## Pseudomonas aeruginosa ilvD – Dihydroxy-acid dehydratase

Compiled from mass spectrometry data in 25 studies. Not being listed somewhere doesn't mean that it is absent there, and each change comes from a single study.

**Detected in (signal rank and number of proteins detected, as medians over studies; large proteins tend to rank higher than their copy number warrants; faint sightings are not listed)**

cultured cells (Pseudomonas aeruginosa with Pseudomonas phage WCHPA-P1) | rank 170 of 3400 (1 study)
pellicle biofilm | rank 260 of 1800 (1 study)
cultured cells (Pseudomonas aeruginosa with Pseudomonas phage phiKZ) | rank 420 of 3000 (2 studies, 360 to 490)
cultured cells | rank 490 of 2600 (20 studies, middle half 360 to 530)
intracellular in epithelial cells (Pseudomonas aeruginosa with Homo sapiens) | rank 720 of 4200 (1 study)

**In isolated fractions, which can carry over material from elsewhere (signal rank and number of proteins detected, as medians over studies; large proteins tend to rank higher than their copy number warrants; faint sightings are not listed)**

cultured cells, cell surface | rank 280 of 930 (1 study)
cultured cells, soluble fraction | rank 580 of 2200 (1 study)
cultured cells, membranes | rank 780 of 3600 (1 study)

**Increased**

Pseudomonas aeruginosa UCBPP-PA14 cells in MOPS minimal medium; nutrient-replete growth vs 48 h nitrogen starvation: 2.2× (n=4)

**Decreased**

Pseudomonas aeruginosa clinical isolate LESB58 grown in cation-adjusted Mueller-Hinton broth; carbenicillin (4 h) vs untreated 4 h control: 1.6× (n=4)